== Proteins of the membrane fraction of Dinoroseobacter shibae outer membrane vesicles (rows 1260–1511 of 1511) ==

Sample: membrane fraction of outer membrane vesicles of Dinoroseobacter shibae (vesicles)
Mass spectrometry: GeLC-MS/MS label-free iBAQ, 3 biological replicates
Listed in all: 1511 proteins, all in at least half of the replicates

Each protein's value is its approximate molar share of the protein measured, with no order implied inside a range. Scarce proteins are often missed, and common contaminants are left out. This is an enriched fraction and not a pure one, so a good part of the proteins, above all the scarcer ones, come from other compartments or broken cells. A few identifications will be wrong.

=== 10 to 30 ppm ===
Dshi_0158 (cobaltochelatase[Dinoroseobacter shibae DFL-12 DSM 16493]); Dshi_0665 (nitrogen fixation protein fixG[Dinoroseobacter shibae DFL-12 DSM 16493]); Dshi_0672 (short-chain dehydrogenase/reductase SDR[Dinoroseobacter shibae DFL-12 DSM 16493]); Dshi_1003 (aminoglycoside phosphotransferase[Dinoroseobacter shibae DFL-12 DSM 16493]); Dshi_1091 (TRAP dicarboxylate transporter[Dinoroseobacter shibae DFL-12 DSM 16493]); Dshi_1503 (Phosphatidate cytidyltransferase); Dshi_1650 (inner membrane ABC transporter permease protein[Dinoroseobacter shibae DFL-12 DSM 16493]); Dshi_1878 (Nonspecific acid phosphatase); Dshi_2028 (putative allophanate hydrolase subunit 1[Dinoroseobacter shibae DFL-12 DSM 16493]); Dshi_2060 (aconitate hydratase 2[Dinoroseobacter shibae DFL-12 DSM 16493]); Dshi_2142 (putative ferric uptake regulation protein[Dinoroseobacter shibae DFL-12 DSM 16493]); Dshi_2313 (aminoacyl-tRNA synthetase[Dinoroseobacter shibae DFL-12 DSM 16493]); Dshi_2949 (putative Vitamin B12-dependent ribonucleotide[Dinoroseobacter shibae DFL-12 DSM 16493]); Dshi_3023 (endonuclease III[Dinoroseobacter shibae DFL-12 DSM 16493]); Dshi_3070 (methyltransferase type 11[Dinoroseobacter shibae DFL-12 DSM 16493]); Dshi_3282 (putative formate dehydrogenase accessory protein[Dinoroseobacter shibae DFL-12 DSM 16493]); Dshi_3438 (double-strand break repair helicase AddA[Dinoroseobacter shibae DFL-12 DSM 16493]); Dshi_3491 (ATPase[Dinoroseobacter shibae DFL-12 DSM 16493]); Dshi_3632 (L-carnitine dehydratase/bile acid-inducible[Dinoroseobacter shibae DFL-12 DSM 16493]); murB (UDP-N-acetylenolpyruvoylglucosamine reductase).

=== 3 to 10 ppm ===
bpt (Aspartate/glutamate leucyltransferase); dapA (4-hydroxy-tetrahydrodipicolinate synthase); Dshi_0005 (Uncharacterized protein); Dshi_0024 (adenine-specific methyltransferase[Dinoroseobacter shibae DFL-12 DSM 16493]); Dshi_0028 (A/G-specific adenine glycosylase[Dinoroseobacter shibae DFL-12 DSM 16493]); Dshi_0032 (three-deoxy-D-manno-octulosonic-acid transferase[Dinoroseobacter shibae DFL-12 DSM 16493]); Dshi_0067 (enoyl-CoA hydratase/isomerase[Dinoroseobacter shibae DFL-12 DSM 16493]); Dshi_0071 (gamma-glutamyltransferase[Dinoroseobacter shibae DFL-12 DSM 16493]); Dshi_0103 (alcohol dehydrogenase class[Dinoroseobacter shibae DFL-12 DSM 16493]); Dshi_0209 (Nucleotide-binding protein Dshi_0209); Dshi_0221 (DNA topoisomerase IV, A subunit[Dinoroseobacter shibae DFL-12 DSM 16493]); Dshi_0238 (YtoQ family protein); Dshi_0240 (glutathione S-transferase domain protein[Dinoroseobacter shibae DFL-12 DSM 16493]); Dshi_0253 (putative Acyl-CoA synthetases[Dinoroseobacter shibae DFL-12 DSM 16493]); Dshi_0292 (Fe2OG dioxygenase domain-containing protein); Dshi_0316 (phosphoglycolate phosphatase[Dinoroseobacter shibae DFL-12 DSM 16493]); Dshi_0326 (GTP-binding protein[Dinoroseobacter shibae DFL-12 DSM 16493]); Dshi_0335 (putative mercuric reductase MerA[Dinoroseobacter shibae DFL-12 DSM 16493]); Dshi_0343 (aminoglycoside phosphotransferase[Dinoroseobacter shibae DFL-12 DSM 16493]); Dshi_0355 (transcriptional regulator[Dinoroseobacter shibae DFL-12 DSM 16493]); Dshi_0367 (amine oxidase[Dinoroseobacter shibae DFL-12 DSM 16493]); Dshi_0421 (phospholipase D/Transphosphatidylase[Dinoroseobacter shibae DFL-12 DSM 16493]); Dshi_0469 (Uncharacterized protein).
Dshi_0478 (extracellular solute-binding protein family 3[Dinoroseobacter shibae DFL-12 DSM 16493]); Dshi_0487 (Tetratricopeptide repeat protein); Dshi_0496 (4Fe-4S ferredoxin iron-sulfur binding domain[Dinoroseobacter shibae DFL-12 DSM 16493]); Dshi_0519 (ribose/xylose/arabinose/galactoside ABC-type[Dinoroseobacter shibae DFL-12 DSM 16493]); Dshi_0539 (oxidoreductase[Dinoroseobacter shibae DFL-12 DSM 16493]); Dshi_0558 (D-amino-acid dehydrogenase small subunit[Dinoroseobacter shibae DFL-12 DSM 16493]); Dshi_0634 (Glycosyl transferase); Dshi_0643 (short-chain dehydrogenase/reductase SDR[Dinoroseobacter shibae DFL-12 DSM 16493]); Dshi_0656 (ABC peptide transporter[Dinoroseobacter shibae DFL-12 DSM 16493]); Dshi_0685 (ApbE family lipoprotein[Dinoroseobacter shibae DFL-12 DSM 16493]); Dshi_0737 (heat shock protein DnaJ domain protein[Dinoroseobacter shibae DFL-12 DSM 16493]); Dshi_0783 (helicase domain protein[Dinoroseobacter shibae DFL-12 DSM 16493]); Dshi_0796 (ornithine carbamoyltransferase[Dinoroseobacter shibae DFL-12 DSM 16493]); Dshi_0835 (3-hydroxyacyl-CoA dehydrogenase NAD-binding[Dinoroseobacter shibae DFL-12 DSM 16493]); Dshi_0844 (thioesterase superfamily protein[Dinoroseobacter shibae DFL-12 DSM 16493]); Dshi_0850 (DEAD/DEAH box helicase domain protein[Dinoroseobacter shibae DFL-12 DSM 16493]); Dshi_0873 (PEP-CTERM protein-sorting domain-containing protein); Dshi_0881 (binding-protein-dependent transport systems[Dinoroseobacter shibae DFL-12 DSM 16493]); Dshi_0917 (acriflavin resistance protein[Dinoroseobacter shibae DFL-12 DSM 16493]); Dshi_0918 (auxin efflux carrier[Dinoroseobacter shibae DFL-12 DSM 16493]); Dshi_0941 (Uncharacterized protein); Dshi_0990 (putative DNA helicase related protein[Dinoroseobacter shibae DFL-12 DSM 16493]); Dshi_1001 (D-isomer specific 2-hydroxyacid dehydrogenase[Dinoroseobacter shibae DFL-12 DSM 16493]).
Dshi_1014 (CBS domain containing protein[Dinoroseobacter shibae DFL-12 DSM 16493]); Dshi_1077 (phosphoribosylformylglycinamidine synthase[Dinoroseobacter shibae DFL-12 DSM 16493]); Dshi_1080 (integral membrane sensor signal transduction[Dinoroseobacter shibae DFL-12 DSM 16493]); Dshi_1119 (DEAD/H associated domain protein[Dinoroseobacter shibae DFL-12 DSM 16493]); Dshi_1120 (ATPase); Dshi_1152 (phosphoadenosine phosphosulfate reductase[Dinoroseobacter shibae DFL-12 DSM 16493]); Dshi_1186 (4-hydroxythreonine-4-phosphate dehydrogenase[Dinoroseobacter shibae DFL-12 DSM 16493]); Dshi_1189 (permease YjgP/YjgQ family protein[Dinoroseobacter shibae DFL-12 DSM 16493]); Dshi_1190 (permease YjgP/YjgQ family protein[Dinoroseobacter shibae DFL-12 DSM 16493]); Dshi_1197 (integral membrane sensor signal transduction[Dinoroseobacter shibae DFL-12 DSM 16493]); Dshi_1222 (short-chain dehydrogenase/reductase SDR[Dinoroseobacter shibae DFL-12 DSM 16493]); Dshi_1280 (aminotransferase class V[Dinoroseobacter shibae DFL-12 DSM 16493]); Dshi_1281 (respiratory-chain NADH dehydrogenase domain 51[Dinoroseobacter shibae DFL-12 DSM 16493]); Dshi_1282 (formate dehydrogenase, alpha subunit[Dinoroseobacter shibae DFL-12 DSM 16493]); Dshi_1346 (protein of unknown function DUF815[Dinoroseobacter shibae DFL-12 DSM 16493]); Dshi_1356 (Mannosylglycerate hydrolase MGH1-like glycoside hydrolase domain-containing protein); Dshi_1370 (dihydropyrimidinase[Dinoroseobacter shibae DFL-12 DSM 16493]); Dshi_1383 (ABC transporter related[Dinoroseobacter shibae DFL-12 DSM 16493]); Dshi_1408 (integral membrane sensor signal transduction[Dinoroseobacter shibae DFL-12 DSM 16493]); Dshi_1420 (Uncharacterized protein); Dshi_1481 (TRAP transporter small permease protein); Dshi_1487 (oligopeptide/dipeptide ABC transporter[Dinoroseobacter shibae DFL-12 DSM 16493]); Dshi_1500 (outer membrane chaperone Skp[Dinoroseobacter shibae DFL-12 DSM 16493]).
Dshi_1527 (PAS domain-containing protein); Dshi_1532 (histidine kinase[Dinoroseobacter shibae DFL-12 DSM 16493]); Dshi_1537 (phosphate transport system protein[Dinoroseobacter shibae DFL-12 DSM 16493]); Dshi_1543 (PNPLA domain-containing protein); Dshi_1563 (delta-aminolevulinic acid dehydratase[Dinoroseobacter shibae DFL-12 DSM 16493]); Dshi_1655 (glucokinase[Dinoroseobacter shibae DFL-12 DSM 16493]); Dshi_1658 (metal transport system ATP-binding protein[Dinoroseobacter shibae DFL-12 DSM 16493]); Dshi_1724 (putative segregation and condensation protein B[Dinoroseobacter shibae DFL-12 DSM 16493]); Dshi_1725 (putative Segregation and condensation protein A[Dinoroseobacter shibae DFL-12 DSM 16493]); Dshi_1752 (3-hydroxyisobutyrate dehydrogenase[Dinoroseobacter shibae DFL-12 DSM 16493]); Dshi_1763 (HTH-type transcriptional regulator[Dinoroseobacter shibae DFL-12 DSM 16493]); Dshi_1766 (LysM domain-containing protein); Dshi_1772 (PIN domain-containing protein); Dshi_1809 (UvrABC system protein A[Dinoroseobacter shibae DFL-12 DSM 16493]); Dshi_1816 (mscS family protein[Dinoroseobacter shibae DFL-12 DSM 16493]); Dshi_1819 (putative transcriptional regulator[Dinoroseobacter shibae DFL-12 DSM 16493]); Dshi_1821 (Glucosyl-3-phosphoglycerate synthase); Dshi_1851 (aconitate hydratase 1[Dinoroseobacter shibae DFL-12 DSM 16493]); Dshi_1918 (putative modification methylase[Dinoroseobacter shibae DFL-12 DSM 16493]); Dshi_1924 (putative TRAP transporter solute receptor[Dinoroseobacter shibae DFL-12 DSM 16493]); Dshi_1925 (putative ATPase[Dinoroseobacter shibae DFL-12 DSM 16493]); Dshi_1926 (primosomal protein N[Dinoroseobacter shibae DFL-12 DSM 16493]); Dshi_1935 (putative thioredoxin reductase trxB with an[Dinoroseobacter shibae DFL-12 DSM 16493]).
Dshi_1955 (putative short-chain dehydrogenase[Dinoroseobacter shibae DFL-12 DSM 16493]); Dshi_1965 (Sulfotransferase); Dshi_1971 (putative TRAP-transporter extracellular[Dinoroseobacter shibae DFL-12 DSM 16493]); Dshi_1997 (xylose kinase[Dinoroseobacter shibae DFL-12 DSM 16493]); Dshi_2019 (putative glutamate synthase); Dshi_2049 (ABC transporter ATP-binding protein[Dinoroseobacter shibae DFL-12 DSM 16493]); Dshi_2108 (Cyclic nucleotide-binding domain-containing protein); Dshi_2192 (UvrABC system protein B[Dinoroseobacter shibae DFL-12 DSM 16493]); Dshi_2212 (CREG-like beta-barrel domain-containing protein); Dshi_2220 (Co-chaperone DjlA N-terminal domain-containing protein); Dshi_2242 (histidinol dehydrogenase[Dinoroseobacter shibae DFL-12 DSM 16493]); Dshi_2250 (6,7-dimethyl-8-ribityllumazine synthase[Dinoroseobacter shibae DFL-12 DSM 16493]); Dshi_2275 (single-stranded-DNA-specific exonuclease[Dinoroseobacter shibae DFL-12 DSM 16493]); Dshi_2278 (dimethyl sulfoxide reductase precursor[Dinoroseobacter shibae DFL-12 DSM 16493]); Dshi_2337 (putative cytochrome P450[Dinoroseobacter shibae DFL-12 DSM 16493]); Dshi_2344 (integral membrane sensor signal transduction[Dinoroseobacter shibae DFL-12 DSM 16493]); Dshi_2345 (two component transcriptional regulator[Dinoroseobacter shibae DFL-12 DSM 16493]); Dshi_2350 (putative molybdopterin biosynthesis protein[Dinoroseobacter shibae DFL-12 DSM 16493]); Dshi_2352 (DUF1800 domain-containing protein); Dshi_2353 (Twin-arginine translocation pathway signal); Dshi_2356 (AAA+ ATPase domain-containing protein); Dshi_2407 (putative glutathione S-transferase[Dinoroseobacter shibae DFL-12 DSM 16493]); Dshi_2412 (putative chloride channel protein[Dinoroseobacter shibae DFL-12 DSM 16493]).
Dshi_2436 (short-chain dehydrogenase/reductase[Dinoroseobacter shibae DFL-12 DSM 16493]); Dshi_2497 (two component transcriptional regulator[Dinoroseobacter shibae DFL-12 DSM 16493]); Dshi_2526 (putative sulfide quinone-rductase[Dinoroseobacter shibae DFL-12 DSM 16493]); Dshi_2567 (multi-sensor signal transduction histidine[Dinoroseobacter shibae DFL-12 DSM 16493]); Dshi_2580 (ATP-dependent RNA helicase[Dinoroseobacter shibae DFL-12 DSM 16493]); Dshi_2628 (CysZ-like protein); Dshi_2649 (prolipoprotein diacylglyceryl transferase[Dinoroseobacter shibae DFL-12 DSM 16493]); Dshi_2679 (putative ABC transporter permease[Dinoroseobacter shibae DFL-12 DSM 16493]); Dshi_2701 (putative hydrolase / acyltransferase[Dinoroseobacter shibae DFL-12 DSM 16493]); Dshi_2753 (TRAP dicarboxylate transporter[Dinoroseobacter shibae DFL-12 DSM 16493]); Dshi_2760 (putative phosphoglycolate phosphatase[Dinoroseobacter shibae DFL-12 DSM 16493]); Dshi_2795 (RRN7-type domain-containing protein); Dshi_2802 (oxidoreductase[Dinoroseobacter shibae DFL-12 DSM 16493]); Dshi_2803 (putative 5-nucleotidase[Dinoroseobacter shibae DFL-12 DSM 16493]); Dshi_2815 (Heme NO-binding domain-containing protein); Dshi_2820 (response regulator[Dinoroseobacter shibae DFL-12 DSM 16493]); Dshi_2833 ([Protein-PII] uridylyltransferase[Dinoroseobacter shibae DFL-12 DSM 16493]); Dshi_2849 (short-chain dehydrogenase/reductase[Dinoroseobacter shibae DFL-12 DSM 16493]); Dshi_2886 (dihydrolipoyl dehydrogenase[Dinoroseobacter shibae DFL-12 DSM 16493]); Dshi_2895 (FAD-binding PCMH-type domain-containing protein); Dshi_2898 (pucC[Dinoroseobacter shibae DFL-12 DSM 16493]); Dshi_2904 (Double-transmembrane region domain protein); Dshi_2927 (riboflavin biosynthesis protein[Dinoroseobacter shibae DFL-12 DSM 16493]).
Dshi_2947 (homospermidine synthase[Dinoroseobacter shibae DFL-12 DSM 16493]); Dshi_2972 (PAS domain-containing protein); Dshi_2980 (Phosphoglycerate mutase); Dshi_2986 (YgjP-like metallopeptidase domain-containing protein); Dshi_3026 (pyruvate dehydrogenase complex repressor[Dinoroseobacter shibae DFL-12 DSM 16493]); Dshi_3037 (efflux transporter[Dinoroseobacter shibae DFL-12 DSM 16493]); Dshi_3047 (2-hydroxy-3-oxopropionate reductase[Dinoroseobacter shibae DFL-12 DSM 16493]); Dshi_3058 (TIGR02302 family protein); Dshi_3072 (octaprenyl-diphosphate synthase[Dinoroseobacter shibae DFL-12 DSM 16493]); Dshi_3118 (Protein BatD); Dshi_3189 (transcriptional regulator[Dinoroseobacter shibae DFL-12 DSM 16493]); Dshi_3199 (putative nitrous-oxide reductase protein NosX[Dinoroseobacter shibae DFL-12 DSM 16493]); Dshi_3209 (SMODS and SLOG-associating 2TM effector domain-containing protein); Dshi_3217 (CRISPR-associated protein[Dinoroseobacter shibae DFL-12 DSM 16493]); Dshi_3218 (CRISPR-associated protein Cas5 family[Dinoroseobacter shibae DFL-12 DSM 16493]); Dshi_3220 (cas1: CRISPR-associated protein Cas1[Dinoroseobacter shibae DFL-12 DSM 16493]); Dshi_3270 (HTH crp-type domain-containing protein); Dshi_3291 (NAD-dependent epimerase/dehydratase domain-containing protein); Dshi_3303 (putative membrane protein[Dinoroseobacter shibae DFL-12 DSM 16493]); Dshi_3310 (patatin-like phospholipase[Dinoroseobacter shibae DFL-12 DSM 16493]); Dshi_3334 (ATP-dependent DNA helicase RecQ[Dinoroseobacter shibae DFL-12 DSM 16493]); Dshi_3336 (Thioesterase superfamily protein); Dshi_3353 (predicted permease FtsX[Dinoroseobacter shibae DFL-12 DSM 16493]).
Dshi_3387 (Type II secretory pathway[Dinoroseobacter shibae DFL-12 DSM 16493]); Dshi_3394 (oxidoreductase domain protein[Dinoroseobacter shibae DFL-12 DSM 16493]); Dshi_3437 (double-strand break repair helicase AddB[Dinoroseobacter shibae DFL-12 DSM 16493]); Dshi_3451 (septum formation protein[Dinoroseobacter shibae DFL-12 DSM 16493]); Dshi_3460 (oxygen-independent coproporphyrinogen III[Dinoroseobacter shibae DFL-12 DSM 16493]); Dshi_3489 (CCA-adding enzyme[Dinoroseobacter shibae DFL-12 DSM 16493]); Dshi_3500 (competence protein F[Dinoroseobacter shibae DFL-12 DSM 16493]); Dshi_3526 (1-deoxy-D-xylulose-5-phosphate synthase[Dinoroseobacter shibae DFL-12 DSM 16493]); Dshi_3546 (5-aminolevulinate synthase[Dinoroseobacter shibae DFL-12 DSM 16493]); Dshi_3557 (putative CBS domain and cyclic[Dinoroseobacter shibae DFL-12 DSM 16493]); Dshi_3559 (DNA polymerase III subunit epsilon[Dinoroseobacter shibae DFL-12 DSM 16493]); Dshi_3565 (arginine biosynthesis bifunctional protein ArgJ[Dinoroseobacter shibae DFL-12 DSM 16493]); Dshi_3576 (glycosyl transferase[Dinoroseobacter shibae DFL-12 DSM 16493]); Dshi_3578 (glycosyl transferase[Dinoroseobacter shibae DFL-12 DSM 16493]); Dshi_3723 (enoyl-CoA hydratase/isomerase[Dinoroseobacter shibae DFL-12 DSM 16493]); Dshi_3772 (two component transcriptional regulator, winged[Dinoroseobacter shibae DFL-12 DSM 16493]); Dshi_3773 (two component integral membrane sensor signal[Dinoroseobacter shibae DFL-12 DSM 16493]); Dshi_3857 (polysaccharide biosynthesis protein CapD[Dinoroseobacter shibae DFL-12 DSM 16493]); Dshi_3868 (UDP-glucose 4-epimerase[Dinoroseobacter shibae DFL-12 DSM 16493]); Dshi_3930 (transcriptional regulator[Dinoroseobacter shibae DFL-12 DSM 16493]); Dshi_3968 (cation efflux protein[Dinoroseobacter shibae DFL-12 DSM 16493]); Dshi_3985 (TrbL/VirB6 plasmid conjugal transfer protein[Dinoroseobacter shibae DFL-12 DSM 16493]); Dshi_3986 (Rad50/SbcC-type AAA domain-containing protein).
Dshi_3989 (relaxase/mobilization nuclease family protein[Dinoroseobacter shibae DFL-12 DSM 16493]); Dshi_4051 (cytochrome c biogenesis protein CcmF[Dinoroseobacter shibae DFL-12 DSM 16493]); Dshi_4054 (cytochrome c biogenesis protein CcmI[Dinoroseobacter shibae DFL-12 DSM 16493]); Dshi_4117 (dTDP-4-dehydrorhamnose reductase[Dinoroseobacter shibae DFL-12 DSM 16493]); Dshi_4125 (Uncharacterized protein); Dshi_4140 (sulfotransferase[Dinoroseobacter shibae DFL-12 DSM 16493]); Dshi_4145 (glycosyl transferase family 2[Dinoroseobacter shibae DFL-12 DSM 16493]); Dshi_4157 (flavin-containing monooxygenase, putative[Dinoroseobacter shibae DFL-12 DSM 16493]); Dshi_4199 (transcriptional regulator, TetR family[Dinoroseobacter shibae DFL-12 DSM 16493]); Dshi_4213 (partitioning protein ParA[Dinoroseobacter shibae DFL-12 DSM 16493]); Dshi_5003 (AB hydrolase-1 domain-containing protein); hslV (ATP-dependent protease subunit HslV); ispDF (Bifunctional enzyme IspD/IspF); mnmA (tRNA-specific 2-thiouridylase MnmA); mnmG (tRNA uridine 5-carboxymethylaminomethyl modification enzyme MnmG); mutS (DNA mismatch repair protein MutS); nrdR (Transcriptional repressor NrdR); proB (Glutamate 5-kinase); rbfA (Ribosome-binding factor A); rlmH (Ribosomal RNA large subunit methyltransferase H); rplM (Large ribosomal subunit protein uL13); rpsS (Small ribosomal subunit protein uS19); truB (tRNA pseudouridine synthase B).

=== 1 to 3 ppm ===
Dshi_0036 (exodeoxyribonuclease III[Dinoroseobacter shibae DFL-12 DSM 16493]); Dshi_0384 (NUDIX hydrolase); Dshi_0630 (glycerol-3-phosphate dehydrogenase[Dinoroseobacter shibae DFL-12 DSM 16493]); Dshi_0667 (nitrogen fixation protein fixI[Dinoroseobacter shibae DFL-12 DSM 16493]); Dshi_0716 (transcriptional regulator[Dinoroseobacter shibae DFL-12 DSM 16493]); Dshi_0740 (polyphosphate kinase[Dinoroseobacter shibae DFL-12 DSM 16493]); Dshi_0780 (alpha/beta hydrolase fold protein[Dinoroseobacter shibae DFL-12 DSM 16493]); Dshi_0856 (protein of unknown function DUF404[Dinoroseobacter shibae DFL-12 DSM 16493]); Dshi_1223 (aminopeptidase N[Dinoroseobacter shibae DFL-12 DSM 16493]); Dshi_1259 (heavy metal translocating P-type ATPase[Dinoroseobacter shibae DFL-12 DSM 16493]); Dshi_1301 (carbamoyl-phosphate synthase L chain[Dinoroseobacter shibae DFL-12 DSM 16493]); Dshi_1623 (cysteine desulfurase[Dinoroseobacter shibae DFL-12 DSM 16493]); Dshi_2029 (HTH-type transcriptional repressor[Dinoroseobacter shibae DFL-12 DSM 16493]); Dshi_2311 (bifunctional protein[Dinoroseobacter shibae DFL-12 DSM 16493]); Dshi_2854 (putative glycerol-3-phosphate acyltransferase[Dinoroseobacter shibae DFL-12 DSM 16493]); Dshi_3081 (efflux transporter[Dinoroseobacter shibae DFL-12 DSM 16493]); Dshi_3273 (Lipid A biosynthesis acyltransferase).
Dshi_3427 (lipopolysaccharide 1[Dinoroseobacter shibae DFL-12 DSM 16493]); Dshi_3449 (dephospho-CoA kinase[Dinoroseobacter shibae DFL-12 DSM 16493]); Dshi_3474 (3-carboxy-cis,cis-muconate cycloisomerase[Dinoroseobacter shibae DFL-12 DSM 16493]); Dshi_3536 (magnesium-chelatase subunit H[Dinoroseobacter shibae DFL-12 DSM 16493]); Dshi_3815 (monooxygenase FAD-binding[Dinoroseobacter shibae DFL-12 DSM 16493]); Dshi_5004 (D-lactate dehydrogenase[Dinoroseobacter shibae DFL-12 DSM 16493]); lpxK (Tetraacyldisaccharide 4'-kinase).

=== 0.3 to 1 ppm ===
Dshi_3324 (D-lactate dehydrogenase[Dinoroseobacter shibae DFL-12 DSM 16493]).